Title: Zika virus Pf13 infection versus mock infection in human primary myoblasts at 48 h

Primary human myoblasts from quadriceps muscle were infected with the Asian-lineage Zika virus isolate Pf13 at a multiplicity of one, or mock-infected, and harvested after 48 hours, when virus production has reached a plateau. Whole-cell lysates were compared by label-free mass spectrometry. Infection of cells triggers type I interferon signalling, which induces many antiviral proteins.

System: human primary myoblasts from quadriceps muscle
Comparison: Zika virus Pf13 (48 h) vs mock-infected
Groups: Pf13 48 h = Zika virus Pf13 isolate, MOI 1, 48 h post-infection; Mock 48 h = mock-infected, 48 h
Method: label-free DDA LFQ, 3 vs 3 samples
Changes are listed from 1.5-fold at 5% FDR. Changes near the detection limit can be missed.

Of 3119 proteins tested, 63 were higher and 14 lower in “Pf13 48 h” than in “Mock 48 h”.

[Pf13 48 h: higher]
ISG15: 4.7x; STAT1: 1.5x.

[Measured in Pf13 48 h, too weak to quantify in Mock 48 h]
polyprotein (ANN44857.1) from Zika virus: 3/3 replicates; PIK3C3: 3/3 replicates; IFIT1: 3/3 replicates; CROCC: 3/3 replicates; MX1: 3/3 replicates; HIP1R: 3/3 replicates; VAMP5: 3/3 replicates; DDB2: 3/3 replicates; IFIT3: 3/3 replicates; IFIT2: 3/3 replicates; WDR43: 3/3 replicates; MAPRE2: 3/3 replicates; BCAS2: 3/3 replicates; PSIP1: 3/3 replicates; ADO: 3/3 replicates; RRP9: 3/3 replicates; WASHC3: 3/3 replicates; CHID1: 3/3 replicates; PPP1R11: 3/3 replicates; ZNF638: 3/3 replicates; PQBP1: 3/3 replicates; ECI1: 3/3 replicates.
HTRA2: 3/3 replicates; DCAF7: 3/3 replicates; THYN1: 3/3 replicates; IRF2BP2: 3/3 replicates; ATP6AP1: 3/3 replicates; MARK2: 3/3 replicates; UPRT: 3/3 replicates; GPN1: 3/3 replicates; FLYWCH2: 3/3 replicates; MRPL15: 3/3 replicates; TERF2IP: 3/3 replicates; ISCU: 3/3 replicates; DHX36: 3/3 replicates; ABHD12: 3/3 replicates; SDE2: 3/3 replicates; TBL3: 3/3 replicates; URI1: 3/3 replicates; DTX3L: 3/3 replicates; TJAP1: 3/3 replicates; SAMHD1: 3/3 replicates; UTP18: 3/3 replicates; FNTB: 3/3 replicates.
DECR2: 3/3 replicates; ACSL1: 3/3 replicates; CDC42EP2: 3/3 replicates; RND3: 3/3 replicates; TNPO2: 3/3 replicates; DDI2: 3/3 replicates; ARHGEF12: 3/3 replicates; SEPHS2: 3/3 replicates; SAMD9L: 3/3 replicates; ARMCX1: 3/3 replicates; PPP1R10: 3/3 replicates; ACACA: 3/3 replicates; IRAK1: 3/3 replicates; NLRP10: 3/3 replicates; LPCAT1: 3/3 replicates; DNTTIP2: 3/3 replicates; TRIM38: 3/3 replicates.

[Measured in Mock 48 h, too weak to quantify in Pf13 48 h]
LRRC8D: 3/3 replicates; NOC4L: 3/3 replicates; BTRC: 3/3 replicates; PPP1CC: 3/3 replicates; BPNT2: 3/3 replicates; GCC2: 3/3 replicates; CAVIN4: 3/3 replicates; RAD23A: 3/3 replicates; SRP19: 3/3 replicates; B4GALT1: 3/3 replicates; IFT25: 3/3 replicates; ABCF2: 3/3 replicates; YIF1B: 3/3 replicates; MT-ATP8: 3/3 replicates.

Interferon-stimulated proteins are prominent among the increases: ISG15 rises several-fold, and MX1, IFIT1, IFIT2 and IFIT3 are detected only in infected cells, alongside a modest rise in STAT1 and the viral polyprotein itself. Only a fraction of the cells is infected at this time, so the changes average infected and bystander cells. Many of the proteins called present on one side only are low-abundance detections. The replicates are repeat cultures of cells from a single donor, not separate individuals.